== Bos taurus HS1BP3, HCLS1-binding protein 3 ==

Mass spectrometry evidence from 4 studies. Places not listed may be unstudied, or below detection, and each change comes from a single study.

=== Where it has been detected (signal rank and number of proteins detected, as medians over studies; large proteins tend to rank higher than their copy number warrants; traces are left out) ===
- submandibular gland | no. 1300 of 3100 (1 study)
- kidney | no. 2100 of 5200 (1 study)
- granulosa cells | no. 2000 of 4100 (1 study)
- arcuate nucleus | no. 2400 of 4300 (1 study)